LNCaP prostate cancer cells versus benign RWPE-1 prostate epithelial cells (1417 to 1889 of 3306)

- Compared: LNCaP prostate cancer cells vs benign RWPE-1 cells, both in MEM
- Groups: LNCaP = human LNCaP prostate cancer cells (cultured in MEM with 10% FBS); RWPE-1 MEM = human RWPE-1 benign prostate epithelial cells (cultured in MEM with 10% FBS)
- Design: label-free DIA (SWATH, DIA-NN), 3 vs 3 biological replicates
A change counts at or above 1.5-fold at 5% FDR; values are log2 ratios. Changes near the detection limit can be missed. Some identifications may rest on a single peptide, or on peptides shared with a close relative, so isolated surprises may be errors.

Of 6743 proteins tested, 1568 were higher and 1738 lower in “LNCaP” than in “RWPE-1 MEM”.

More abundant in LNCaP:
UGT8: +1.4, 2/2 agree, q=0.03; DMAC2L: +1.4, 3/3 agree, q=1e-06; TIMM21: +1.4, 3/3 agree, q=3e-07; TPD52: +1.4, 3/3 agree, q=6e-07; HADH: +1.4, 3/3 agree, q=1e-07; ACOT13: +1.3, 3/3 agree, q=1e-07; TCAF1: +1.3, 3/3 agree, q=3e-05; FAM136A: +1.3, 3/3 agree, q=2e-05; TOR3A: +1.3, 3/3 agree, q=5e-05; C8orf82: +1.3, 3/3 agree, q=2e-07; NDUFA6: +1.3, 3/3 agree, q=2e-07; TBCB: +1.3, 3/3 agree, q=2e-07; VMA22: +1.3, 3/3 agree, q=2e-05; NACC1: +1.3, 3/3 agree, q=1e-06; FANCD2: +1.3, 3/3 agree, q=0.002; ACAT1: +1.3, 3/3 agree, q=8e-08; BMI1/PCGF2: +1.3, 2/2 agree, q=0.001; ADH1C: +1.3, 3/3 agree, q=5e-05; PYGB: +1.3, 3/3 agree, q=8e-08; SIRT3: +1.3, 3/3 agree, q=2e-05; DFFB: +1.3, 3/3 agree, q=7e-05; GTF2A2: +1.3, 3/3 agree, q=7e-07; BCKDK: +1.3, 3/3 agree, q=4e-06; DNAJA3: +1.3, 3/3 agree, q=2e-07; PPAT: +1.3, 3/3 agree, q=1e-07; MTHFS: +1.3, 3/3 agree, q=1e-06; EPB41L4B: +1.3, 3/3 agree, q=0.002; IMPDH2: +1.3, 3/3 agree, q=2e-07; SLC25A40: +1.3, 3/3 agree, q=3e-06.
RPRD1A: +1.3, 3/3 agree, q=2e-07; CDK19: +1.3, 3/3 agree, q=0.0003; NARS1: +1.3, 3/3 agree, q=8e-08; CLPB: +1.3, 3/3 agree, q=2e-07; LDAH: +1.3, 3/3 agree, q=2e-05; MPV17L2: +1.3, 3/3 agree, q=1e-06; CLPP: +1.3, 3/3 agree, q=5e-07; RNF126: +1.3, 3/3 agree, q=2e-05; IFT172: +1.3, 3/3 agree, q=0.0005; SLC25A52: +1.3, 3/3 agree, q=2e-05; ATP9B: +1.3, 3/3 agree, q=0.002; ATRAID: +1.3, 3/3 agree, q=2e-05; PSAT1: +1.3, 3/3 agree, q=8e-08; NDUFA8: +1.3, 3/3 agree, q=2e-05; EMC9: +1.3, 3/3 agree, q=8e-05; SCAMP1: +1.3, 3/3 agree, q=3e-06; C7orf25: +1.3, 3/3 agree, q=0.0002; CHEK2: +1.3, 3/3 agree, q=4e-05; NFU1: +1.3, 3/3 agree, q=4e-07; TIMM17B: +1.3, 3/3 agree, q=4e-06; DHRS1: +1.3, 3/3 agree, q=8e-07; SDF2L1: +1.3, 3/3 agree, q=2e-05; RBBP9: +1.3, 3/3 agree, q=3e-06; TMEM109: +1.3, 3/3 agree, q=4e-07; SEPTIN11: +1.3, 3/3 agree, q=1e-06; ENTPD6: +1.3, 3/3 agree, q=0.0004; AZGP1: +1.3, 3/3 agree, q=0.005; HEXB: +1.3, 3/3 agree, q=9e-08; ISOC2: +1.3, 3/3 agree, q=5e-06.
NAMPT: +1.3, 3/3 agree, q=9e-08; BLOC1S4: +1.3, 3/3 agree, q=0.0001; UHRF2: +1.3, 3/3 agree, q=2e-05; PNPO: +1.3, 3/3 agree, q=9e-07; MGAT2: +1.3, 3/3 agree, q=7e-07; CBX8: +1.3, 3/3 agree, q=2e-06; SLBP: +1.3, 3/3 agree, q=0.0003; CREG1: +1.3, 3/3 agree, q=0.0006; ISG15: +1.3, 3/3 agree, q=9e-08; TM9SF1: +1.3, 3/3 agree, q=2e-07; CABP7: +1.3, 3/3 agree, q=1e-06; DHRS2: +1.3, 3/3 agree, q=0.0007; MRPS21: +1.3, 3/3 agree, q=3e-06; ATP6V1B2: +1.3, 3/3 agree, q=2e-07; RCN2: +1.3, 3/3 agree, q=1e-06; UBA3: +1.3, 3/3 agree, q=1e-07; SIL1: +1.3, 3/3 agree, q=1e-07; GRSF1: +1.3, 3/3 agree, q=1e-07; SLC27A1: +1.3, 3/3 agree, q=0.0004; ATOX1: +1.3, 3/3 agree, q=6e-07; CUL4B: +1.3, 3/3 agree, q=1e-07; NAE1: +1.3, 3/3 agree, q=3e-07; CCDC134: +1.3, 3/3 agree, q=5e-06; SLC35B4: +1.3, 3/3 agree, q=0.0003; CYB561D2: +1.3, 3/3 agree, q=0.0006; TMEM126B: +1.3, 3/3 agree, q=3e-05; ALKBH7: +1.3, 3/3 agree, q=7e-05; AKR1A1: +1.3, 3/3 agree, q=1e-07; UQCC6: +1.3, 3/3 agree, q=6e-06.
LETMD1: +1.2, 3/3 agree, q=7e-07; SLC27A2: +1.2, 3/3 agree, q=9e-07; UGDH: +1.2, 3/3 agree, q=1e-07; GFM1: +1.2, 3/3 agree, q=1e-07; DCAKD: +1.2, 3/3 agree, q=5e-06; FAM177A1: +1.2, 3/3 agree, q=3e-06; NENF: +1.2, 3/3 agree, q=4e-06; TTLL12: +1.2, 3/3 agree, q=2e-07; THUMPD1: +1.2, 3/3 agree, q=3e-07; ITGA5: +1.2, 3/3 agree, q=0.0003; C5orf22: +1.2, 3/3 agree, q=2e-06; DOCK7: +1.2, 3/3 agree, q=7e-07; GOLM2: +1.2, 3/3 agree, q=7e-05; ZMYM4: +1.2, 3/3 agree, q=0.0001; CKAP4: +1.2, 3/3 agree, q=1e-07; RANBP1: +1.2, 3/3 agree, q=3e-07; RBFA: +1.2, 3/3 agree, q=0.004; PDP2: +1.2, 3/3 agree, q=0.002; MT-ND4: +1.2, 3/3 agree, q=0.0002; POLB: +1.2, 3/3 agree, q=3e-05; ST13: +1.2, 3/3 agree, q=1e-07; ATPAF1: +1.2, 3/3 agree, q=1e-06; CBX4: +1.2, 3/3 agree, q=6e-05; RBM15B: +1.2, 3/3 agree, q=2e-05; TMEM120A: +1.2, 3/3 agree, q=0.0001; DNAJC30: +1.2, 3/3 agree, q=0.003; ZBTB8OS: +1.2, 3/3 agree, q=7e-05; GTPBP10: +1.2, 3/3 agree, q=9e-07; WDR7: +1.2, 3/3 agree, q=0.0005.
MPG: +1.2, 3/3 agree, q=1e-05; H6PD: +1.2, 3/3 agree, q=5e-07; FAM98C: +1.2, 3/3 agree, q=8e-05; MLF2: +1.2, 3/3 agree, q=0.001; TRMT10A: +1.2, 3/3 agree, q=0.0004; HSD17B11: +1.2, 3/3 agree, q=6e-06; USP54: +1.2, 3/3 agree, q=0.0002; DLG3: +1.2, 3/3 agree, q=3e-05; ACO2: +1.2, 3/3 agree, q=1e-07; AARS1: +1.2, 3/3 agree, q=1e-07; BIN1: +1.2, 3/3 agree, q=4e-05; MAGED2: +1.2, 3/3 agree, q=2e-05; SACM1L: +1.2, 3/3 agree, q=4e-07; BET1L: +1.2, 3/3 agree, q=5e-06; NFIX: +1.2, 3/3 agree, q=2e-05; PAK4: +1.2, 3/3 agree, q=5e-06; CLASP2: +1.2, 3/3 agree, q=5e-05; SND1: +1.2, 3/3 agree, q=1e-07; WARS2: +1.2, 3/3 agree, q=1e-05; ARVCF: +1.2, 3/3 agree, q=2e-05; RBM47: +1.2, 3/3 agree, q=1e-06; GNL3: +1.2, 3/3 agree, q=1e-07; PIGX: +1.2, 3/3 agree, q=0.0002; ETFB: +1.2, 3/3 agree, q=1e-07; ALKBH6: +1.2, 3/3 agree, q=0.0002; LMAN1: +1.2, 3/3 agree, q=1e-06; SMCHD1: +1.2, 3/3 agree, q=2e-07; OSBPL1A: +1.2, 3/3 agree, q=0.0004; EPB41: +1.2, 3/3 agree, q=7e-07.
AIFM1: +1.2, 3/3 agree, q=1e-07; PMS1: +1.2, 3/3 agree, q=0.0003; PRELID1: +1.2, 3/3 agree, q=0.0004; TARS2: +1.2, 3/3 agree, q=3e-07; ZBED1: +1.2, 3/3 agree, q=0.04; SEZ6L2: +1.2, 3/3 agree, q=0.009; COA7: +1.2, 3/3 agree, q=4e-07; GLB1: +1.2, 3/3 agree, q=3e-07; SLC2A1: +1.2, 3/3 agree, q=6e-07; AKR1B1: +1.2, 3/3 agree, q=0.0001; THEM4: +1.1, 3/3 agree, q=8e-05; ETFA: +1.1, 3/3 agree, q=2e-07; MPST: +1.1, 3/3 agree, q=6e-07; HCCS: +1.1, 3/3 agree, q=7e-07; THUMPD3: +1.1, 3/3 agree, q=7e-06; PIK3R2: +1.1, 3/3 agree, q=0.0002; GALT: +1.1, 3/3 agree, q=1e-05; AGTRAP: +1.1, 3/3 agree, q=4e-07; GPD1L: +1.1, 3/3 agree, q=3e-06; IDH2: +1.1, 3/3 agree, q=1e-07; PIP4K2B: +1.1, 3/3 agree, q=2e-05; TMEM70: +1.1, 3/3 agree, q=2e-06; ATP6V1D: +1.1, 3/3 agree, q=2e-06; ASPSCR1: +1.1, 3/3 agree, q=4e-06; RAI14: +1.1, 3/3 agree, q=0.0006; TFB2M: +1.1, 3/3 agree, q=2e-06; PHKB: +1.1, 3/3 agree, q=2e-06; DHRS4: +1.1, 3/3 agree, q=7e-07; GCDH: +1.1, 3/3 agree, q=1e-06.
SLC37A3: +1.1, 3/3 agree, q=0.003; PACSIN2: +1.1, 3/3 agree, q=7e-07; ZC2HC1A: +1.1, 3/3 agree, q=0.003; AIF1L: +1.1, 3/3 agree, q=0.0001; RIDA: +1.1, 3/3 agree, q=3e-06; RPS27L: +1.1, 3/3 agree, q=2e-07; ECSIT: +1.1, 3/3 agree, q=2e-05; SLC25A15: +1.1, 3/3 agree, q=1e-06; MAPK1: +1.1, 3/3 agree, q=5e-07; PEX10: +1.1, 3/3 agree, q=0.0002; CALD1: +1.1, 3/3 agree, q=9e-06; MGRN1: +1.1, 3/3 agree, q=0.0004; STIM1: +1.1, 3/3 agree, q=1e-06; ACACA: +1.1, 3/3 agree, q=4e-07; ARF4: +1.1, 3/3 agree, q=3e-06; TFAM: +1.1, 3/3 agree, q=2e-07; LONP1: +1.1, 3/3 agree, q=2e-07; ERI3: +1.1, 3/3 agree, q=2e-05; TRIM24: +1.1, 3/3 agree, q=0.002; MRPL57: +1.1, 3/3 agree, q=4e-06; SIRT2: +1.1, 3/3 agree, q=9e-05; RPS6KA5: +1.1, 3/3 agree, q=7e-07; FOLH1: +1.1, 3/3 agree, q=2e-05; ENOPH1: +1.1, 3/3 agree, q=2e-06; MRPL17: +1.1, 3/3 agree, q=4e-07; MRPL3: +1.1, 3/3 agree, q=9e-07; STEAP1: +1.1, 3/3 agree, q=2e-05; PTRH1: +1.1, 3/3 agree, q=3e-06; HIGD1A: +1.1, 3/3 agree, q=0.0001.
SCO1: +1.1, 3/3 agree, q=2e-06; ELOVL5: +1.1, 3/3 agree, q=0.002; GINS4: +1.1, 3/3 agree, q=1e-05; ATP6V1A: +1.1, 3/3 agree, q=4e-07; PUSL1: +1.1, 3/3 agree, q=0.03; NEK9: +1.1, 3/3 agree, q=2e-07; PHKG2: +1.1, 3/3 agree, q=1e-05; RAB20: +1.1, 3/3 agree, q=0.03; NLE1: +1.1, 3/3 agree, q=2e-06; COQ10B: +1.1, 3/3 agree, q=0.02; AARSD1: +1.1, 3/3 agree, q=2e-07; MOCOS: +1.1, 3/3 agree, q=2e-05; PGM3: +1.1, 3/3 agree, q=6e-07; HINT3: +1.1, 3/3 agree, q=3e-05; PDK2: +1.1, 3/3 agree, q=1e-05; DCTPP1: +1.1, 3/3 agree, q=0.0001; MRPL19: +1.1, 3/3 agree, q=1e-06; ETFDH: +1.1, 3/3 agree, q=3e-07; PKN1: +1.1, 3/3 agree, q=1e-06; SCLY: +1.1, 3/3 agree, q=3e-06; FAM184A: +1.1, 3/3 agree, q=0.0003; PPP3R1: +1.1, 3/3 agree, q=1e-05; PDZD11: +1.1, 3/3 agree, q=0.0001; CHORDC1: +1.1, 3/3 agree, q=9e-07; LPCAT3: +1.1, 3/3 agree, q=4e-05; PSMD10: +1.1, 3/3 agree, q=6e-05; MECR: +1.1, 3/3 agree, q=1e-06; EGLN1: +1.1, 3/3 agree, q=0.0001; PPFIBP2: +1.1, 3/3 agree, q=2e-05.
HDDC2: +1.1, 3/3 agree, q=2e-06; FDXR: +1.1, 3/3 agree, q=7e-07; USP40: +1.1, 2/2 agree, q=0.01; TRIM28: +1.1, 3/3 agree, q=2e-07.

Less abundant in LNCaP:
DNTTIP2: -1.3, 3/3 agree, q=2e-06; RBM19: -1.3, 3/3 agree, q=7e-06; NQO1: -1.3, 3/3 agree, q=2e-07; TAP1: -1.3, 3/3 agree, q=2e-06; NDUFAF2: -1.3, 3/3 agree, q=8e-08; CCDC124: -1.3, 3/3 agree, q=6e-06; TMCO1: -1.3, 3/3 agree, q=8e-08; DNAJC9: -1.3, 3/3 agree, q=8e-08; ZNF318: -1.3, 2/2 agree, q=5e-05; STMN2: -1.3, 2/2 agree, q=4e-06.
MAP1LC3B2/MAP1LC3B: -1.3, 3/3 agree, q=3e-07; NCOA7: -1.3, 3/3 agree, q=0.01; EFNA1: -1.3, 2/2 agree, q=0.001; WDR76: -1.3, 2/2 agree, q=0.0005; GNAI3: -1.3, 3/3 agree, q=1e-05; WAPL: -1.3, 3/3 agree, q=3e-06; YAP1: -1.3, 3/3 agree, q=2e-06; TOR1AIP1: -1.3, 3/3 agree, q=1e-07; LHPP: -1.3, 3/3 agree, q=1e-05; MFF: -1.3, 3/3 agree, q=1e-06.
ETV6: -1.3, 3/3 agree, q=9e-05; PRKAB1: -1.3, 3/3 agree, q=0.0001; MSN: -1.3, 3/3 agree, q=9e-08; GPATCH8: -1.3, 3/3 agree, q=1e-05; PLOD2: -1.3, 3/3 agree, q=0.0002; SLC25A28: -1.3, 2/2 agree, q=0.0008; PIK3CA: -1.3, 3/3 agree, q=0.0002; RTF2: -1.3, 3/3 agree, q=9e-06; UBTF: -1.3, 3/3 agree, q=2e-05; CHIC2: -1.3, 3/3 agree, q=0.002.
IKBIP: -1.3, 3/3 agree, q=1e-06; APOE: -1.3, 2/2 agree, q=0.0002; GTPBP2: -1.3, 2/2 agree, q=0.0007; MACO1: -1.3, 3/3 agree, q=0.002; NUDT5: -1.3, 3/3 agree, q=3e-07; MAP3K20: -1.3, 3/3 agree, q=0.001; RAPGEF1: -1.3, 2/2 agree, q=0.004; MGST3: -1.3, 3/3 agree, q=2e-07; ZC3H11A: -1.3, 3/3 agree, q=4e-07; SPEN: -1.3, 3/3 agree, q=0.003.
TPM1: -1.3, 3/3 agree, q=5e-05; TRIM47: -1.3, 3/3 agree, q=0.01; FEM1B: -1.3, 3/3 agree, q=0.0003; STMN1: -1.3, 3/3 agree, q=0.0004; HDAC8: -1.3, 2/2 agree, q=0.002; PVR: -1.3, 3/3 agree, q=2e-07; CALM1/CALM2/CALM3: -1.3, 3/3 agree, q=0.0009; LPIN1: -1.3, 3/3 agree, q=6e-06; AP3S1: -1.2, 3/3 agree, q=4e-05; CDK2: -1.2, 3/3 agree, q=7e-07.
ACBD6: -1.2, 3/3 agree, q=9e-05; MPRIP: -1.2, 3/3 agree, q=1e-06; BAG2: -1.2, 3/3 agree, q=3e-05; LMNB2: -1.2, 3/3 agree, q=2e-07; S100P: -1.2, 3/3 agree, q=0.01; H2AC21: -1.2, 3/3 agree, q=2e-06; RALYL: -1.2, 3/3 agree, q=6e-07; DEK: -1.2, 3/3 agree, q=3e-07; VDAC2: -1.2, 3/3 agree, q=1e-07; PEX14: -1.2, 3/3 agree, q=5e-06.
RTN4: -1.2, 3/3 agree, q=2e-07; XPO5: -1.2, 3/3 agree, q=4e-07; STAT3: -1.2, 3/3 agree, q=1e-07; PRKG1: -1.2, 3/3 agree, q=0.0005; TNKS1BP1: -1.2, 3/3 agree, q=1e-07; FGD4: -1.2, 3/3 agree, q=7e-05; PROSER2: -1.2, 3/3 agree, q=0.0002; LMO7: -1.2, 2/2 agree, q=4e-06; CWC27: -1.2, 3/3 agree, q=7e-06; TPST2: -1.2, 3/3 agree, q=0.0006.
PARVA: -1.2, 3/3 agree, q=9e-06; GPX4: -1.2, 3/3 agree, q=1e-05; DYNC2I2: -1.2, 3/3 agree, q=0.0009; KIF1B: -1.2, 3/3 agree, q=2e-05; TOP2A: -1.2, 3/3 agree, q=0.0006; DNTTIP1: -1.2, 3/3 agree, q=1e-06; PHLDA3: -1.2, 3/3 agree, q=2e-05; PACSIN3: -1.2, 3/3 agree, q=9e-06; CHCHD6: -1.2, 3/3 agree, q=1e-05; ANKRD49: -1.2, 3/3 agree, q=0.005.
HK1: -1.2, 3/3 agree, q=2e-07; S100A11: -1.2, 3/3 agree, q=1e-07; ASPH: -1.2, 3/3 agree, q=2e-06; DCAF5: -1.2, 3/3 agree, q=0.0003; PNN: -1.2, 3/3 agree, q=3e-07; LPIN3: -1.2, 3/3 agree, q=0.0006; RARS2: -1.2, 3/3 agree, q=0.0004; ARPC1B: -1.2, 3/3 agree, q=2e-07; ARSK: -1.2, 2/2 agree, q=0.004; MTA3: -1.2, 3/3 agree, q=1e-05.
MGST1: -1.2, 3/3 agree, q=1e-06; YWHAB: -1.2, 3/3 agree, q=1e-07; WDR44: -1.2, 3/3 agree, q=2e-05; OTUD4: -1.2, 3/3 agree, q=1e-05; PSG4: -1.2, 2/2 agree, q=0.002; PNISR: -1.2, 3/3 agree, q=0.0001; MOB2: -1.2, 3/3 agree, q=1e-05; MAD2L1BP: -1.2, 2/2 agree, q=0.0009; PPWD1: -1.2, 3/3 agree, q=5e-06; EPHB3: -1.2, 3/3 agree, q=8e-06.
CHMP4B: -1.2, 3/3 agree, q=4e-06; STXBP2: -1.2, 3/3 agree, q=5e-07; KCTD5: -1.2, 3/3 agree, q=0.0005; CERS6: -1.2, 3/3 agree, q=4e-07; SLFN5: -1.2, 3/3 agree, q=2e-06; SLC49A4: -1.2, 3/3 agree, q=0.0002; PIAS1: -1.2, 3/3 agree, q=0.005; MYO9B: -1.2, 3/3 agree, q=0.004; ZBTB7B: -1.2, 2/2 agree, q=0.002; STAT5A: -1.2, 2/2 agree, q=0.003.
GTF3C4: -1.2, 3/3 agree, q=6e-06; TPM2: -1.2, 3/3 agree, q=4e-06; WBP4: -1.2, 3/3 agree, q=0.0007; H2AZ1/H2AZ2: -1.2, 3/3 agree, q=9e-06; ILK: -1.2, 3/3 agree, q=3e-07; RALY: -1.2, 3/3 agree, q=1e-07; CYFIP1: -1.2, 3/3 agree, q=4e-07; PLD3: -1.2, 3/3 agree, q=5e-07; ECD: -1.2, 3/3 agree, q=5e-06; DDX18: -1.2, 3/3 agree, q=5e-07.
SNIP1: -1.2, 3/3 agree, q=0.002; MGAT1: -1.2, 3/3 agree, q=2e-06; SH3GL1: -1.2, 3/3 agree, q=9e-07; ENSA: -1.2, 3/3 agree, q=9e-06; RHOG: -1.2, 3/3 agree, q=2e-06; DOCK1: -1.2, 3/3 agree, q=2e-05; ZBTB43: -1.2, 3/3 agree, q=0.0004; BRD3: -1.1, 3/3 agree, q=1e-05; MICALL1: -1.1, 3/3 agree, q=3e-06; MAPRE1: -1.1, 3/3 agree, q=2e-06.
PI4KB: -1.1, 3/3 agree, q=1e-05; EHD3: -1.1, 3/3 agree, q=0.005; MYH14: -1.1, 3/3 agree, q=2e-06; B2M: -1.1, 3/3 agree, q=6e-06; SAP18: -1.1, 3/3 agree, q=6e-05; SASH1: -1.1, 3/3 agree, q=0.001; PRKAG1: -1.1, 3/3 agree, q=7e-07; H1-5: -1.1, 3/3 agree, q=2e-06; GSTO1: -1.1, 3/3 agree, q=3e-07; ZC3H18: -1.1, 3/3 agree, q=4e-05.
LRRC57: -1.1, 3/3 agree, q=1e-05; FUBP3: -1.1, 3/3 agree, q=2e-07; PDCD10: -1.1, 3/3 agree, q=5e-07; ABRAXAS2: -1.1, 3/3 agree, q=3e-06; INTS15: -1.1, 3/3 agree, q=0.005; AURKA: -1.1, 2/2 agree, q=0.004; RAB3GAP1: -1.1, 3/3 agree, q=3e-07; ABI1: -1.1, 3/3 agree, q=2e-07; RALB: -1.1, 3/3 agree, q=4e-05; ATF7IP: -1.1, 2/2 agree, q=0.001.
POGLUT1: -1.1, 3/3 agree, q=2e-05; TNK1: -1.1, 2/2 agree, q=0.001; EFHD2: -1.1, 3/3 agree, q=8e-07; ALDH3A2: -1.1, 3/3 agree, q=9e-07; CCDC6: -1.1, 3/3 agree, q=2e-07; MYO1C: -1.1, 3/3 agree, q=2e-06; NCOA3: -1.1, 2/2 agree, q=0.006; CCDC59: -1.1, 3/3 agree, q=3e-05; ITGB4: -1.1, 2/2 agree, q=0.0002; SPTLC1: -1.1, 3/3 agree, q=6e-06.
CMSS1: -1.1, 3/3 agree, q=2e-06; EXOSC10: -1.1, 3/3 agree, q=2e-07; NEK7: -1.1, 3/3 agree, q=2e-06; NCKAP1: -1.1, 3/3 agree, q=2e-07; KIF11: -1.1, 3/3 agree, q=4e-06; C8orf33: -1.1, 3/3 agree, q=3e-05; RRAS: -1.1, 3/3 agree, q=2e-06; FERMT1: -1.1, 3/3 agree, q=7e-06; NIPBL: -1.1, 3/3 agree, q=8e-06; TIGAR: -1.1, 3/3 agree, q=3e-06.
TRIP12: -1.1, 3/3 agree, q=1e-06; DCTN3: -1.1, 3/3 agree, q=8e-05; HECTD1: -1.1, 3/3 agree, q=1e-06; HDAC7: -1.1, 2/2 agree, q=0.0001; EBP: -1.1, 3/3 agree, q=4e-06; GOLGA2: -1.1, 3/3 agree, q=1e-05; PSIP1: -1.1, 3/3 agree, q=2e-05; FUS: -1.1, 3/3 agree, q=7e-07; KRAS: -1.1, 3/3 agree, q=0.0001; ILRUN: -1.1, 2/2 agree, q=0.0003.
KHDC4: -1.1, 3/3 agree, q=0.0001; KDM5B: -1.1, 3/3 agree, q=0.0002; SEPTIN8: -1.1, 3/3 agree, q=9e-07; TRIM32: -1.1, 3/3 agree, q=4e-05; OSBPL3: -1.1, 3/3 agree, q=1e-05; APLP2: -1.1, 3/3 agree, q=0.0003; FRG1: -1.1, 3/3 agree, q=0.0002; TCOF1: -1.1, 3/3 agree, q=4e-07; DNAJC3: -1.1, 3/3 agree, q=2e-05; ADAM17: -1.1, 2/2 agree, q=0.003.
BAZ1A: -1.1, 3/3 agree, q=0.008; RAB3GAP2: -1.1, 3/3 agree, q=7e-07; CASP7: -1.1, 3/3 agree, q=3e-05; SCAMP2: -1.1, 3/3 agree, q=2e-05; SMNDC1: -1.1, 3/3 agree, q=3e-06; LUZP1: -1.1, 3/3 agree, q=0.0003; SERINC3: -1.1, 3/3 agree, q=0.0003; NOL8: -1.1, 3/3 agree, q=0.0003; XRCC4: -1.1, 3/3 agree, q=3e-06; CD63: -1.1, 3/3 agree, q=4e-07.
GNPAT: -1.1, 3/3 agree, q=6e-05; SLC1A5: -1.1, 3/3 agree, q=4e-06; FADS3: -1.1, 2/2 agree, q=0.006; PLXNA1: -1.1, 3/3 agree, q=0.0002; RSL1D1: -1.1, 3/3 agree, q=2e-05; KEAP1: -1.1, 3/3 agree, q=2e-05; SHKBP1: -1.1, 2/2 agree, q=0.01; CBR3: -1.1, 3/3 agree, q=0.0004; CAMSAP2: -1.1, 3/3 agree, q=7e-06; NIBAN1: -1.1, 3/3 agree, q=1e-06.
SSX2IP: -1.1, 3/3 agree, q=0.0007; MED8: -1.1, 3/3 agree, q=0.002; FBXL20: -1.1, 3/3 agree, q=0.0002; ACOT8: -1.1, 3/3 agree, q=6e-07; MAP3K6: -1.1, 3/3 agree, q=0.01; BID: -1.1, 3/3 agree, q=0.0002; CEPT1: -1.1, 3/3 agree, q=3e-06; APP: -1.1, 3/3 agree, q=7e-07; TONSL: -1.1, 3/3 agree, q=0.0006; CBX5: -1.1, 3/3 agree, q=0.0001.
PHACTR4: -1.1, 3/3 agree, q=0.002; ATAD1: -1.1, 3/3 agree, q=1e-06; ARHGAP10: -1.1, 2/2 agree, q=0.0004; TATDN1: -1.1, 3/3 agree, q=4e-07; EXOC2: -1.1, 3/3 agree, q=1e-06; RABEP2: -1.1, 3/3 agree, q=0.0005; RELL1: -1.1, 2/2 agree, q=0.006; FERMT2: -1.1, 3/3 agree, q=9e-07; UTP18: -1.1, 3/3 agree, q=5e-06; NSMCE2: -1.1, 3/3 agree, q=0.004.
TECPR2: -1.1, 2/2 agree, q=0.003; UPF3B: -1.1, 3/3 agree, q=7e-05; SELENOS: -1.1, 3/3 agree, q=0.006; SORT1: -1.1, 3/3 agree, q=0.0007; HMGCS1: -1.1, 3/3 agree, q=8e-07; CDC5L: -1.0, 3/3 agree, q=3e-07; AGL: -1.0, 3/3 agree, q=2e-07.